PE O-16:2_20:5

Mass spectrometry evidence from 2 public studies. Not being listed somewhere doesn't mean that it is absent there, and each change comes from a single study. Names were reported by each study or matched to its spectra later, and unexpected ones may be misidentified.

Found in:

adrenal gland (Mus musculus) — 1 study
brown adipose tissue (Mus musculus) — 1 study
ear skin (Mus musculus) — 1 study
kidney (Mus musculus) — 1 study
optic tectum (Xenopus laevis) — 1 study

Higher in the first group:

ear skin of 8-10 week old male C57BL/6J mice; Fads2 knockout vs wild type: 2x (n=3)
kidney of 8-10 week old male C57BL/6J mice; Fads2 knockout vs wild type: 2.7x (n=3)